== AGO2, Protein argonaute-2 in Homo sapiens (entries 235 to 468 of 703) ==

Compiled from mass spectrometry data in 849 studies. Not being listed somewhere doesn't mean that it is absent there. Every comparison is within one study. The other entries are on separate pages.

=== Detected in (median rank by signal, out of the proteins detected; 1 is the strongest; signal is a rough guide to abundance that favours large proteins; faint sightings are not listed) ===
HUVEC [#2400 of 6500 (5 studies, 1800 to 3700)]
K562 cells [#2300 of 6200 (20 studies, middle half 1700 to 2600)]
SNU-423 cells [#2400 of 6600 (1 study)]
SeAx cells [#1700 of 3500 (1 study)]
Kasumi-1 cells [#2000 of 4500 (3 studies, 1700 to 2000)]
QBI-293 cells [#2500 of 7000 (1 study)]
ventricular zone [#1500 of 2600 (1 study)]
skeletal muscle myotubes [#1700 of 3300 (1 study)]
NCI-H1650 cells [#1700 of 3300 (1 study)]
skin tumor [#2400 of 6500 (1 study)]
LPS141 cells [#2400 of 6600 (1 study)]
right atrial appendage [#1900 of 3900 (1 study)]
myotubes [#2100 of 4800 (1 study)]
A549 cells (Homo sapiens with Influenza B virus) [#2200 of 5300 (1 study)]
Mono-Mac-6 cells [#2300 of 6000 (1 study)]
hTERT RPE-1 cells [#2600 of 7800 (2 studies, 2300 to 3000)]
T2 cells [#2100 of 4700 (1 study)]
mature monocyte-derived dendritic cells [#1900 of 3800 (1 study)]
HT-1080 cells [#2800 of 8500 (2 studies, 2600 to 3000)]
frontal cortex [#2200 of 5300 (2 studies)]
SD-1 cells [#2300 of 5700 (1 study)]
ML-2 cells [#2300 of 5800 (1 study)]
H460 cells [#2400 of 6500 (1 study)]
endometrium [#1900 of 4000 (1 study)]
MD55A3 cells [#2700 of 7700 (1 study)]
urothelial tumoroids [#1900 of 3800 (1 study)]
COR-L24 cells [#2800 of 8500 (1 study)]
pancreatic islets [#2100 of 4700 (3 studies, 1700 to 2700)]
PNT1A cells [#2200 of 5300 (1 study)]
dermal fibroblasts [#2300 of 5800 (6 studies, 1500 to 4200)]
HPB-ALL cells [#1700 of 3200 (1 study)]
fibroblasts (Homo sapiens with human cytomegalovirus) [#2500 of 6600 (1 study)]
MAST109 cells [#2900 of 8700 (1 study)]
SET-2 cells [#2400 of 5900 (1 study)]
3D bone model [#1800 of 3300 (1 study)]
iPSC-derived midbrain progenitor cells [#2500 of 6700 (1 study)]
IGROV1 cells [#2200 of 5200 (1 study)]
KM12SM cells [#2500 of 6700 (1 study)]
UPMM3 cells [#1700 of 3200 (1 study)]
HCT116 cells [#2400 of 6000 (23 studies, middle half 2000 to 2700)]
H1299 cells [#2700 of 7500 (2 studies, 2400 to 3000)]
neural stem cells [#2800 of 8400 (2 studies, 2700 to 3000)]
fibroblastic foci [#1600 of 2700 (1 study)]
MIA PaCa-2 cells [#2400 of 6100 (9 studies, middle half 2000 to 3100)]
PLB-985 cells [#2400 of 5900 (1 study)]
HEL92.1.7 cells [#2400 of 5800 (1 study)]
iPSC-derived retinal pigment epithelium [#2700 of 7600 (1 study)]
right atrium [#2300 of 5200 (2 studies, 1900 to 2700)]
vertebra [#2400 of 5700 (1 study)]
induced regulatory T cells [#1900 of 3500 (1 study)]
femoral artery [#1900 of 3600 (1 study)]
BT-474 cells [#2400 of 5800 (4 studies, 1200 to 3200)]
prefrontal cortex [#2900 of 8500 (1 study)]
cultured adipocytes [#2500 of 6000 (1 study)]
H441 cells [#2800 of 7700 (2 studies, 2600 to 2900)]
SiHa cells (Homo sapiens with Human papillomavirus type 16) [#2000 of 3900 (1 study)]
A549 cells (Homo sapiens with Influenza A virus) [#2700 of 7100 (4 studies, 790 to 3100)]
cortical organoids [#2200 of 4900 (3 studies, 1900 to 3100)]
coronary artery smooth muscle cells [#2000 of 4000 (1 study)]
endothelial cells [#2100 of 4300 (1 study)]
SW480 and SW620 cells [#1900 of 3700 (1 study)]
MV4-11 cells [#2600 of 6700 (5 studies, 2000 to 3700)]
cerebral organoids [#2500 of 6100 (7 studies, 1800 to 4300)]
esophagus [#2500 of 5900 (2 studies, 2300 to 2600)]
iPSC-derived cortical neurons [#2400 of 5500 (2 studies, 970 to 3700)]
RC-K8 cells [#2800 of 7800 (1 study)]
A549 cells (Homo sapiens with Severe acute respiratory syndrome coronavirus 2) [#2500 of 6000 (2 studies, 2100 to 2900)]
T47D cells [#2400 of 5600 (3 studies, 1800 to 2700)]
HaCaT cells [#2700 of 7100 (4 studies, 2500 to 4100)]
differentiated neurons [#1800 of 3200 (1 study)]
breast tumor [#2300 of 4900 (3 studies, 1500 to 2500)]
synovial membrane [#2700 of 7000 (1 study)]
RT-112 cells [#1600 of 2600 (1 study)]
exocrine pancreas parenchyma [#1600 of 2500 (1 study)]
nasal epithelium ALI culture [#2100 of 4300 (1 study)]
bronchial epithelial cells (Homo sapiens with Severe acute respiratory syndrome-related coronavirus) [#2400 of 5400 (1 study)]
dermal microvascular endothelial cells [#2700 of 6700 (2 studies, 2400 to 2900)]
JHOC-5 cells [#2700 of 6900 (2 studies, 2300 to 3100)]
interventricular septum [#2400 of 5400 (1 study)]
kidney tubules [#2300 of 5000 (1 study)]
SH-SY5Y cells [#2900 of 7500 (12 studies, middle half 2300 to 3700)]
ChiPS4 cells [#2000 of 3900 (1 study)]
GSC456 glioblastoma stem cells [#2800 of 7000 (1 study)]
JSQ-3 cells [#1900 of 3300 (1 study)]
endothelial colony forming cells [#3000 of 8300 (1 study)]
TT cells [#3000 of 8100 (1 study)]
nasal epithelium ALI culture (Homo sapiens with Severe acute respiratory syndrome coronavirus 2) [#2200 of 4300 (1 study)]
HLE-B3 cells [#2300 of 4600 (1 study)]
bronchial epithelial cells (Homo sapiens with Severe acute respiratory syndrome coronavirus 2) [#2400 of 5400 (1 study)]
NT2-D1 cells [#2300 of 4800 (1 study)]
OVSAHO cells [#2300 of 5000 (1 study)]
pancreas [#2600 of 6300 (2 studies, 2200 to 3100)]
meibomian gland carcinoma cells [#2000 of 3800 (1 study)]
skin fibroblasts [#2100 of 4100 (3 studies, 1800 to 3900)]
sonicate fluid [#1700 of 2700 (1 study)]
liver sinusoidal endothelial cells [#2800 of 6800 (1 study)]
muscle-tendon tissue [#1800 of 3000 (1 study)]
BJ-5ta cells [#2700 of 6400 (1 study)]
OCI-AML2 cells [#2400 of 5200 (2 studies, 2400 to 2500)]
skin [#2300 of 4700 (5 studies, 540 to 3500)]
iPSC-derived endothelial cells [#2800 of 6700 (1 study)]
HK-2 cells (Homo sapiens with Severe acute respiratory syndrome coronavirus 2) [#2200 of 4300 (1 study)]
Caco-2 cells [#2800 of 6800 (3 studies, 2300 to 4100)]
bronchial epithelial cells [#2500 of 5500 (1 study)]
THP-1 cells (Homo sapiens with Semliki Forest virus) [#2400 of 4900 (1 study)]
ovarian carcinoma [#2200 of 4400 (1 study)]
U-87 MG cells [#2900 of 7400 (3 studies, 1100 to 4800)]
induced hepatocytes [#2600 of 5900 (1 study)]
head and neck squamous cell carcinoma tumor [#3300 of 9200 (1 study)]
patient-derived tumoroids [#2800 of 6600 (1 study)]
HEK293 cells [#2900 of 7100 (26 studies, middle half 2100 to 3700)]
teratoma [#2000 of 3400 (1 study)]
KM12C cells [#2800 of 6800 (1 study)]
UPMM2 cells [#1900 of 3000 (1 study)]
MCF10A cells [#2900 of 7200 (5 studies, 1500 to 3900)]
THP-1 cells [#2500 of 5500 (14 studies, middle half 2400 to 2700)]
A549 cells (Homo sapiens with Human adenovirus C serotype 5) [#2600 of 5600 (1 study)]
bronchoalveolar lavage fluid [#2300 of 4600 (1 study)]
urothelial tumor cells [#2100 of 3700 (1 study)]
Mast97 cells [#3200 of 8700 (1 study)]
SCC61 cells [#2000 of 3300 (1 study)]
anterior lens capsule [#2500 of 5500 (1 study)]
myocardium [#1800 of 2800 (1 study)]
HUVEC-CS cells [#2700 of 5900 (1 study)]
HepG2 cells [#3000 of 7700 (13 studies, middle half 2200 to 4000)]
H4 cells [#2500 of 5100 (1 study)]
blood neutrophils [#2300 of 4500 (2 studies, 2200 to 2400)]
EA.hy926 cells [#3100 of 7900 (2 studies, 2300 to 3900)]
HAP1 cells [#2900 of 7100 (8 studies, middle half 2600 to 4000)]
SK-N-BE(2)-C cells [#2400 of 4700 (1 study)]
tumor pericytes [#2600 of 5600 (1 study)]
A549 cells [#2900 of 7100 (20 studies, middle half 2400 to 3400)]
SU.86.86 cells [#3100 of 7900 (1 study)]
stem cell-derived cardiomyocyte aggregates [#2200 of 4000 (1 study)]
NB4 cells [#2700 of 6000 (1 study)]
cancer-associated fibroblasts [#2900 of 6700 (2 studies, 2000 to 3800)]
HaCaT cells (Homo sapiens with Human alphaherpesvirus 1) [#2700 of 5800 (1 study)]
lung tumor [#2400 of 4700 (5 studies, 1500 to 4400)]
soleus muscle [#2400 of 4700 (2 studies, 1800 to 3000)]
left ventricle [#2500 of 5000 (3 studies, 1900 to 2500)]
CD8+ T cells [#1800 of 2600 (1 study)]
neuroepithelial stem cells [#2000 of 3200 (1 study)]
MCF7-TR cells [#2000 of 3100 (1 study)]
MFM223 and MDA-MB-231 cells [#2900 of 6900 (1 study)]
HD-MB03 cells [#2300 of 4300 (2 studies, 1500 to 3200)]
RD cells [#3100 of 7700 (2 studies, 2900 to 3300)]
transplanted colon organoids [#2900 of 6700 (1 study)]
OVCAR-3 cells [#3300 of 8700 (2 studies, 3000 to 3600)]
U251 cells [#2900 of 6600 (2 studies, 2300 to 3600)]
liver [#2500 of 4800 (10 studies, middle half 2100 to 2800)]
RPTEC/TERT1 cells [#2300 of 4000 (1 study)]
N/TERT keratinocytes [#2500 of 4700 (1 study)]
AMO-1 cells [#2300 of 3900 (2 studies, 1600 to 3000)]
urothelial cells (Homo sapiens with BK polyomavirus) [#3100 of 7500 (1 study)]
A549-ACE2 cells (Homo sapiens with Severe acute respiratory syndrome-related coronavirus) [#2700 of 5700 (1 study)]
KGN cells [#2300 of 4100 (1 study)]
2102Ep cells [#2000 of 3200 (1 study)]
iPSC-derived cardiomyocytes [#2900 of 6400 (4 studies, 2400 to 3700)]
breast [#2900 of 6600 (2 studies, 1800 to 4100)]
aortic smooth muscle cells [#2600 of 5300 (1 study)]
monocyte-derived mature dendritic cells [#2300 of 3900 (1 study)]
WM239A cells [#3100 of 7200 (1 study)]
NCI-H2030 cells [#2700 of 5600 (2 studies, 2500 to 3000)]
BE(2)-C cells [#2700 of 5400 (2 studies, 2000 to 3400)]
adrenal gland [#3000 of 6900 (2 studies, 1800 to 4300)]
CD4+CCR6+ T cells [#2600 of 5000 (1 study)]
SaOS-2 cells [#2700 of 5400 (2 studies, 2300 to 3000)]
A549-ACE2 cells (Homo sapiens with Severe acute respiratory syndrome coronavirus 2) [#2800 of 5700 (3 studies, 2100 to 3300)]
GAMG cells [#3100 of 7000 (2 studies, 2700 to 3400)]
ALL-SIL cells [#2100 of 3300 (1 study)]
DLD-1 cells [#3000 of 6600 (5 studies, 1600 to 3800)]
A549-ACE2 cells [#2800 of 5700 (3 studies, 2300 to 3400)]
A431/CCKBR cells [#2200 of 3500 (1 study)]
iPSC-derived midbrain dopaminergic neurons [#3000 of 6800 (2 studies, 2900 to 3200)]
dentate gyrus [#2600 of 4900 (1 study)]
T24 cells [#3300 of 7700 (2 studies, 2400 to 4100)]
THP-1 cells (Homo sapiens with Mycobacterium marinum) [#2000 of 3100 (1 study)]
EGI-1 cells [#2800 of 5800 (1 study)]
neurons [#2800 of 5800 (1 study)]
peripheral blood mononuclear cells [#2900 of 6100 (4 studies, 1700 to 4300)]
U937 cells [#2900 of 6100 (4 studies, 2300 to 3400)]
pluripotent stem cells [#2800 of 5600 (1 study)]
HFF-1 cells [#2700 of 5400 (3 studies, 2600 to 3100)]
trophoblast stem cells [#2700 of 5200 (2 studies, 1600 to 3800)]
granulosa cells [#2800 of 5700 (1 study)]
urothelial cells [#3200 of 7500 (1 study)]
SCC13 cells [#2500 of 4400 (1 study)]
iPSC-derived myoblasts [#2800 of 5700 (1 study)]
C-28/I2 cells [#2300 of 3800 (1 study)]
iPSC-derived astrocytes (Homo sapiens with JC polyomavirus) [#3300 of 7600 (1 study)]
prostate cancer organoids [#3200 of 7100 (1 study)]
U1 cells (Homo sapiens with Human immunodeficiency virus 1) [#3000 of 6400 (1 study)]
HEK293T cells [#3000 of 6300 (26 studies, middle half 2200 to 3400)]
hepatic stellate cells [#3000 of 6400 (1 study)]
CD8+ CAR-T cells [#3000 of 6400 (1 study)]
retinal pigment epithelium [#3200 of 7100 (1 study)]
OECM-1 cells [#3100 of 6700 (1 study)]
intestinal epithelial cell monolayers [#2800 of 5500 (1 study)]
MM.1S cells [#3000 of 6400 (4 studies, 1300 to 3700)]
N/TERT-1 keratinocytes [#3200 of 6900 (1 study)]
LOUCY cells [#2300 of 3600 (1 study)]
neural progenitor cells [#3300 of 7300 (3 studies, 2600 to 3600)]
colon [#2500 of 4300 (4 studies, 1600 to 2900)]
limbal epithelial stem cells [#2500 of 4100 (1 study)]
diffuse intrinsic pontine glioma cells [#2400 of 3800 (1 study)]
SQ20B cells [#2200 of 3200 (1 study)]
peripheral blood leukemia cells [#2900 of 5600 (3 studies, 2700 to 3000)]
H4 neuroglioma cells [#2300 of 3500 (1 study)]
OV231 cells [#3300 of 7200 (1 study)]
renal proximal tubular epithelial cells [#3400 of 7500 (1 study)]
renal proximal tubular epithelial cells (Homo sapiens with BK polyomavirus) [#3400 of 7500 (1 study)]
keratinocytes [#2500 of 4200 (3 studies, 2000 to 2800)]
prostate cancer cells [#3600 of 8400 (2 studies, 2700 to 4500)]
SW480 cells [#3400 of 7400 (6 studies, 1300 to 4200)]
HMy2.C1R cells [#3500 of 7700 (1 study)]
white matter [#3300 of 6900 (1 study)]
Burkitt lymphoma tumor [#2800 of 4900 (1 study)]
glioma stem cells [#3300 of 7000 (3 studies, 2200 to 4300)]
parietal cortex [#2400 of 3700 (1 study)]
SCaBER cells [#2900 of 5400 (1 study)]
leukemic stem/progenitor cells [#3500 of 7800 (1 study)]
activated CD4+ T cells [#2300 of 3400 (1 study)]
iPSC-derived cardiac cells [#3300 of 6800 (1 study)]
patient-derived glioblastoma cells [#2500 of 4100 (1 study)]
EBC-1 cells [#3400 of 7100 (1 study)]
telencephalic organoids [#3100 of 5900 (1 study)]
coronary artery endothelial cells [#2800 of 4800 (1 study)]
SEM cells [#3600 of 8100 (1 study)]
kidney tubulointerstitium [#3300 of 6800 (1 study)]
dermal lymphatic endothelial cells [#2800 of 4600 (1 study)]
double-positive cells [#3100 of 5800 (1 study)]
AML blasts [#3100 of 5800 (2 studies, 2800 to 3300)]
293T cells (Homo sapiens with Severe acute respiratory syndrome coronavirus 2) [#3500 of 7600 (1 study)]
kidney [#2500 of 3900 (3 studies, 1900 to 3000)]